sfxn1, Sidoreflexin, Danio rerio

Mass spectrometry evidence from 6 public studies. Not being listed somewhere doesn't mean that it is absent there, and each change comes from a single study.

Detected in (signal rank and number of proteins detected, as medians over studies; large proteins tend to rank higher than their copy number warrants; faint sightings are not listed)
liver: no. 420 of 5200 (1 study)
telencephalon: no. 450 of 700 (1 study)
tectum and habenula: no. 480 of 720 (1 study)
larva: no. 870 of 1300 (1 study)
PAC2 cells: no. 2500 of 6400 (1 study)
larval trunk: no. 2900 of 5700 (1 study)

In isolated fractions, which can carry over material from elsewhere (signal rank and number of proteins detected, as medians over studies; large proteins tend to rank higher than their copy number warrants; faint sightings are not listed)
retina photoreceptors, outer segments: no. 210 of 1000 (1 study)